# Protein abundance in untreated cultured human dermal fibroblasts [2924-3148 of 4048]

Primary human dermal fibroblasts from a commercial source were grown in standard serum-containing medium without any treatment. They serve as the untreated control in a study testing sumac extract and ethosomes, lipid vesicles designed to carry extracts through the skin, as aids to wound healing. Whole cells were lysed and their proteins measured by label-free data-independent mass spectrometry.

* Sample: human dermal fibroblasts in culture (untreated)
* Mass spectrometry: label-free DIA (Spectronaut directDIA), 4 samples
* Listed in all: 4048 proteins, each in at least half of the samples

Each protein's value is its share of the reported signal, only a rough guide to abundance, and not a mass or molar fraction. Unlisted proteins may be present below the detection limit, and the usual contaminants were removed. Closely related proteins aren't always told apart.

Gene,Protein,Abundance (ppm),Found in
BMP2K,BMP-2-inducible protein kinase,21,4/4
SPAG7,Sperm-associated antigen 7,21,4/4
SCLY,Selenocysteine lyase,21,4/4
TRAPPC8,Trafficking protein particle complex subunit 8,21,4/4
MRPS31,Small ribosomal subunit protein mS31,21,4/4
MRPL49,Large ribosomal subunit protein mL49,21,4/4
COL16A1,Collagen alpha-1(XVI) chain,21,4/4
PHLDB2,Pleckstrin homology-like domain family B member 2,21,4/4
RECQL,ATP-dependent DNA helicase Q1,21,4/4
AFG3L2,Mitochondrial inner membrane m-AAA protease component AFG3L2,21,4/4
HDAC2,Histone deacetylase 2,21,4/4
EVA1B,Protein eva-1 homolog B,21,4/4
CAMSAP2,Calmodulin-regulated spectrin-associated protein 2,21,4/4
JAM3,Junctional adhesion molecule C,21,4/4
SPC25,Kinetochore protein Spc25,21,4/4
PRKRA,Interferon-inducible double-stranded RNA-dependent protein kinase activator A,21,4/4
PLBD2,Putative phospholipase B-like 2,21,4/4
FCHO2,F-BAR domain only protein 2,21,4/4
CRTC3,CREB-regulated transcription coactivator 3,21,4/4
CERT1,Ceramide transfer protein,21,4/4
WAPL,Wings apart-like protein homolog,21,4/4
AFDN,Afadin,21,4/4
MSH3,DNA mismatch repair protein Msh3,21,4/4
FIS1,Mitochondrial fission 1 protein,21,4/4
TNFAIP8,Tumor necrosis factor alpha-induced protein 8,21,4/4
IDH3B,"Isocitrate dehydrogenase [NAD] subunit beta, mitochondrial",21,4/4
PSD3,PH and SEC7 domain-containing protein 3,21,4/4
INTS12,Integrator complex subunit 12,20,4/4
PLEKHM2,Pleckstrin homology domain-containing family M member 2,20,4/4
SUCLG1,"Succinate--CoA ligase [ADP/GDP-forming] subunit alpha, mitochondrial",20,4/4
KDM3B,Lysine-specific demethylase 3B,20,4/4
PRKACA,cAMP-dependent protein kinase catalytic subunit alpha,20,4/4
TMEM59,Transmembrane protein 59,20,4/4
FMR1,Fragile X messenger ribonucleoprotein 1,20,4/4
ZEB2,Zinc finger E-box-binding homeobox 2,20,4/4
RPA3,Replication protein A 14 kDa subunit,20,4/4
CNRIP1,CB1 cannabinoid receptor-interacting protein 1,20,4/4
BCL9L,B-cell CLL/lymphoma 9-like protein,20,4/4
IRS2,Insulin receptor substrate 2,20,4/4
PHIP,PH-interacting protein,20,4/4
LYRM7,Complex III assembly factor LYRM7,20,4/4
PIK3CD,"Phosphatidylinositol 4,5-bisphosphate 3-kinase catalytic subunit delta isoform",20,4/4
HTATSF1,17S U2 SnRNP complex component HTATSF1,20,4/4
RAP2B,Ras-related protein Rap-2b,20,4/4
ZNF318,Zinc finger protein 318,20,4/4
GPSM1,G-protein-signaling modulator 1,20,4/4
KIAA1143,Uncharacterized protein KIAA1143,20,4/4
MRGBP,MRG/MORF4L-binding protein,20,4/4
BYSL,Bystin,20,4/4
PLAA,Phospholipase A-2-activating protein,20,4/4
CMC1,COX assembly mitochondrial protein homolog,20,4/4
PET100,"Protein PET100 homolog, mitochondrial",20,4/4
UBE2E1,Ubiquitin-conjugating enzyme E2 E1,20,4/4
EIF4A3,Eukaryotic initiation factor 4A-III,20,4/4
BAD,Bcl2-associated agonist of cell death,20,4/4
FRMD6,FERM domain-containing protein 6,20,4/4
ISY1,Pre-mRNA-splicing factor ISY1 homolog,20,4/4
CDKN2A,Cyclin-dependent kinase inhibitor 2A,20,4/4
GPX4,Phospholipid hydroperoxide glutathione peroxidase GPX4,20,4/4
SUN2,SUN domain-containing protein 2,20,4/4
SPC24,Kinetochore protein Spc24,20,4/4
SKIC2,Superkiller complex protein 2,20,4/4
CHMP7,Charged multivesicular body protein 7,20,4/4
MMP2,72 kDa type IV collagenase,20,4/4
CEP97,Centrosomal protein of 97 kDa,20,4/4
EXOSC10,Exosome complex component 10,20,4/4
SERPINB6,Serpin B6,20,4/4
GEMIN8,Gem-associated protein 8,20,4/4
TCF12,Transcription factor 12,20,4/4
PIP4K2A,Phosphatidylinositol 5-phosphate 4-kinase type-2 alpha,20,4/4
AFG2B,ATPase family gene 2 protein homolog B,20,4/4
HMGCS1,"Hydroxymethylglutaryl-CoA synthase, cytoplasmic",20,4/4
AKR1C2,Aldo-keto reductase family 1 member C2,20,4/4
MFF,Mitochondrial fission factor,20,4/4
TRIM3,Tripartite motif-containing protein 3,20,4/4
ARHGAP29,Rho GTPase-activating protein 29,20,4/4
ATG7,Ubiquitin-like modifier-activating enzyme ATG7,20,4/4
SACM1L,Phosphatidylinositol-3-phosphatase SAC1,20,4/4
LAYN,Layilin,19,4/4
TAPBP,Tapasin,19,4/4
ALDH3A2,Aldehyde dehydrogenase family 3 member A2,19,4/4
GCC2,GRIP and coiled-coil domain-containing protein 2,19,4/4
F3,Tissue factor,19,4/4
MRPS7,Small ribosomal subunit protein uS7m,19,4/4
LYSMD2,LysM and putative peptidoglycan-binding domain-containing protein 2,19,4/4
ATAD1,Outer mitochondrial transmembrane helix translocase,19,4/4
DIABLO,Diablo IAP-binding mitochondrial protein,19,4/4
CCDC92,Coiled-coil domain-containing protein 92,19,4/4
SERPINE1,Plasminogen activator inhibitor 1,19,4/4
TCP11L1,T-complex protein 11-like protein 1,19,4/4
CD9,CD9 antigen,19,4/4
CNOT1,CCR4-NOT transcription complex subunit 1,19,4/4
RBM7,RNA-binding protein 7,19,4/4
ISCU,Iron-sulfur cluster assembly enzyme ISCU,19,4/4
SCPEP1,Retinoid-inducible serine carboxypeptidase,19,4/4
FOSL2,Fos-related antigen 2,19,4/4
PFAS,Phosphoribosylformylglycinamidine synthase,19,4/4
SDHA,"Succinate dehydrogenase [ubiquinone] flavoprotein subunit, mitochondrial",19,4/4
DDX50,ATP-dependent RNA helicase DDX50,19,4/4
GPS1,COP9 signalosome complex subunit 1,19,4/4
IRS1,Insulin receptor substrate 1,19,4/4
TBC1D13,TBC1 domain family member 13,19,4/4
GATAD2A,Transcriptional repressor p66-alpha,19,4/4
EXOC7,Exocyst complex component 7,19,4/4
NCAM1,Neural cell adhesion molecule 1,19,4/4
OSTM1,Osteopetrosis-associated transmembrane protein 1,19,4/4
MRPL54,Large ribosomal subunit protein mL54,19,4/4
EXOG,"Nuclease EXOG, mitochondrial",19,4/4
MED29,Mediator of RNA polymerase II transcription subunit 29,19,4/4
ELMO2,Engulfment and cell motility protein 2,19,4/4
HEATR3,HEAT repeat-containing protein 3,19,4/4
SNAP23,Synaptosomal-associated protein 23,19,4/4
ARF6,ADP-ribosylation factor 6,19,4/4
B3GLCT,"Beta-1,3-glucosyltransferase",19,4/4
USP15,Ubiquitin carboxyl-terminal hydrolase 15,19,4/4
LTV1,Protein LTV1 homolog,19,4/4
NT5C2,Cytosolic purine 5'-nucleotidase,19,4/4
TIGAR,"Fructose-2,6-bisphosphatase TIGAR",19,4/4
CRYBG3,Very large A-kinase anchor protein,19,4/4
CPSF4,Cleavage and polyadenylation specificity factor subunit 4,19,4/4
RABEP2,Rab GTPase-binding effector protein 2,19,4/4
COG2,Conserved oligomeric Golgi complex subunit 2,19,4/4
ELOVL1,Very long chain fatty acid elongase 1,19,4/4
STK39,STE20/SPS1-related proline-alanine-rich protein kinase,19,4/4
AP3B1,AP-3 complex subunit beta-1,19,4/4
PSMB5,Proteasome subunit beta type-5,19,4/4
RAB35,Ras-related protein Rab-35,19,4/4
DKK3,Dickkopf-related protein 3,19,4/4
MRPS22,Small ribosomal subunit protein mS22,19,4/4
PPP1R10,Serine/threonine-protein phosphatase 1 regulatory subunit 10,19,4/4
CRTC2,CREB-regulated transcription coactivator 2,19,4/4
FAM114A2,Protein FAM114A2,19,4/4
MKRN2,E3 ubiquitin-protein ligase makorin-2,19,4/4
ASH2L,Set1/Ash2 histone methyltransferase complex subunit ASH2,19,4/4
CERCAM,Inactive glycosyltransferase 25 family member 3,19,4/4
EXOSC6,Exosome complex component MTR3,19,4/4
PJA2,E3 ubiquitin-protein ligase Praja-2,18,4/4
CDIPT,CDP-diacylglycerol--inositol 3-phosphatidyltransferase,18,3/4
SLC35E1,Solute carrier family 35 member E1,18,4/4
NPEPL1,Probable aminopeptidase NPEPL1,18,4/4
RAD21,Double-strand-break repair protein rad21 homolog,18,4/4
MCCC2,"Methylcrotonoyl-CoA carboxylase beta chain, mitochondrial",18,4/4
SLC27A4,Long-chain fatty acid transport protein 4,18,4/4
AKAP11,A-kinase anchor protein 11,18,4/4
ITPR3,"Inositol 1,4,5-trisphosphate-gated calcium channel ITPR3",18,4/4
AGO1,Protein argonaute-1,18,4/4
TBCC,Tubulin-specific chaperone C,18,4/4
MYO9B,Unconventional myosin-IXb,18,4/4
TCIRG1,V-type proton ATPase 116 kDa subunit a 3,18,4/4
ANKRD17,Ankyrin repeat domain-containing protein 17,18,4/4
C19orf25,UPF0449 protein C19orf25,18,4/4
ACTR1B,Beta-centractin,18,4/4
SMAP1,Stromal membrane-associated protein 1,18,4/4
GEMIN5,Gem-associated protein 5,18,4/4
DIP2B,Disco-interacting protein 2 homolog B,18,4/4
NFS1,Cysteine desulfurase,18,4/4
GPRIN1,G protein-regulated inducer of neurite outgrowth 1,18,4/4
ALAD,Delta-aminolevulinic acid dehydratase,18,4/4
VPS45,Vacuolar protein sorting-associated protein 45,18,4/4
CKS1B,Cyclin-dependent kinases regulatory subunit 1,18,4/4
KTI12,Protein KTI12 homolog,18,4/4
SRA1,Steroid receptor RNA activator 1,18,4/4
VAC14,Protein VAC14 homolog,18,4/4
APIP,Methylthioribulose-1-phosphate dehydratase,18,4/4
TNIP1,TNFAIP3-interacting protein 1,18,4/4
TAF7,Transcription initiation factor TFIID subunit 7,18,4/4
ADAM17,Disintegrin and metalloproteinase domain-containing protein 17,18,4/4
LAMA4,Laminin subunit alpha-4,18,4/4
SLC4A7,Sodium bicarbonate cotransporter 3,18,4/4
STAMBP,STAM-binding protein,18,4/4
EIF2B3,Translation initiation factor eIF2B subunit gamma,18,4/4
PPP2R5D,Serine/threonine-protein phosphatase 2A 56 kDa regulatory subunit delta isoform,18,4/4
AACS,Acetoacetyl-CoA synthetase,18,4/4
KLC2,Kinesin light chain 2,18,4/4
ATG5,Autophagy protein 5,18,4/4
CDKN2AIP,CDKN2A-interacting protein,18,4/4
GYS1,"Glycogen [starch] synthase, muscle",18,4/4
MT2A/MT1G/MT1X,Metallothionein-2,18,4/4
FAM177A1,Protein FAM177A1,18,4/4
PJA1,E3 ubiquitin-protein ligase Praja-1,18,4/4
DLGAP4,Disks large-associated protein 4,18,4/4
EMC4,ER membrane protein complex subunit 4,18,4/4
TRAM2,Translocating chain-associated membrane protein 2,18,4/4
MGMT,Methylated-DNA--protein-cysteine methyltransferase,18,4/4
HEXA,Beta-hexosaminidase subunit alpha,18,4/4
SEC63,Translocation protein SEC63 homolog,18,4/4
FGD1,"FYVE, RhoGEF and PH domain-containing protein 1",18,4/4
SMG8,Nonsense-mediated mRNA decay factor SMG8,18,4/4
CDC73,Parafibromin,18,4/4
RFC2,Replication factor C subunit 2,18,4/4
MYO5A,Unconventional myosin-Va,18,4/4
METAP1,Methionine aminopeptidase 1,18,4/4
OSTC,Oligosaccharyltransferase complex subunit OSTC,18,4/4
HSBP1,Heat shock factor-binding protein 1,18,4/4
RSF1,Remodeling and spacing factor 1,18,4/4
RAB21,Ras-related protein Rab-21,18,4/4
MACROD1,ADP-ribose glycohydrolase MACROD1,18,4/4
RFC4,Replication factor C subunit 4,18,4/4
BABAM1,BRISC and BRCA1-A complex member 1,18,4/4
HSD17B12,Very-long-chain 3-oxoacyl-CoA reductase,18,4/4
PNPLA6,Patatin-like phospholipase domain-containing protein 6,18,4/4
DENND10,DENN domain-containing protein 10,18,4/4
DHX38,Pre-mRNA-splicing factor ATP-dependent RNA helicase PRP16,18,4/4
ACTBL2,Beta-actin-like protein 2,17,4/4
BCL7B,B-cell CLL/lymphoma 7 protein family member B,17,4/4
EML4,Echinoderm microtubule-associated protein-like 4,17,4/4
SMARCA2,SWI/SNF-related matrix-associated actin-dependent regulator of chromatin subfamily A member 2,17,4/4
NEDD1,Protein NEDD1,17,4/4
NIPBL,Nipped-B-like protein,17,4/4
CEP131,Centrosomal protein of 131 kDa,17,4/4
PCDHGA11,Protocadherin gamma-A11,17,4/4
PLXND1,Plexin-D1,17,4/4
DAP3,Small ribosomal subunit protein mS29,17,4/4
EXOC6B,Exocyst complex component 6B,17,4/4
DCPS,m7GpppX diphosphatase,17,4/4
CNOT2,CCR4-NOT transcription complex subunit 2,17,4/4
SMPD1,Sphingomyelin phosphodiesterase,17,4/4
WBP2,WW domain-binding protein 2,17,4/4
AXL,Tyrosine-protein kinase receptor UFO,17,4/4
HMGCL,"Hydroxymethylglutaryl-CoA lyase, mitochondrial",17,4/4
MRPL38,Large ribosomal subunit protein mL38,17,4/4
TNRC6B,Trinucleotide repeat-containing gene 6B protein,17,4/4
CPNE2,Copine-2,17,4/4
IFIT5,Interferon-induced protein with tetratricopeptide repeats 5,17,4/4
ERGIC3,Endoplasmic reticulum-Golgi intermediate compartment protein 3,17,4/4